== CTHT_0026160 T-complex protein 1 subunit theta-like protein, Chaetomium thermophilum ==

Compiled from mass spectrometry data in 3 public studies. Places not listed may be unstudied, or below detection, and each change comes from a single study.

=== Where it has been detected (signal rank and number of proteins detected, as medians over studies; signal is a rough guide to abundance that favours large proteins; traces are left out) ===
cultured cells — rank 80 of 5000 (1 study)
mycelium — rank 180 of 3700 (1 study)

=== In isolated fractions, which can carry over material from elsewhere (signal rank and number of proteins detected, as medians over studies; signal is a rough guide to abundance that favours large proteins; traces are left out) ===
cultured cells, high-molecular-weight SEC fractions — rank 90 of 3000 (1 study)